== Sugars and polyols in PMM2-CDG versus control human brain organoids at day 160 ==

PMM2 encodes phosphomannomutase 2, which converts mannose-6-phosphate to mannose-1-phosphate, the precursor of GDP-mannose needed for N-linked protein glycosylation. Deficiency causes PMM2-CDG, a disorder with mainly neurological symptoms. Brain organoids grown for 160 days from induced pluripotent stem cells of affected individuals and of controls were compared using targeted GC-MS of hexoses and sugar alcohols.

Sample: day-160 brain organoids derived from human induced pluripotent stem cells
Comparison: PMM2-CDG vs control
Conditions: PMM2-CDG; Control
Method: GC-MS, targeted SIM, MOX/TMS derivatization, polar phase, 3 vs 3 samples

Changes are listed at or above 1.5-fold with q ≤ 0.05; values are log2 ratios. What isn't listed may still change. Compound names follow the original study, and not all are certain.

Of 5 compounds compared, 1 was higher and none lower in “PMM2-CDG” than in “Control”.

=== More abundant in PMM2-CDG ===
Galactose; +1.4, q=0.03

Galactose is the hexose that stands out as higher in PMM2-CDG organoids. Organoids come from cell lines of different individuals, so part of the variation reflects donor differences rather than the disease alone.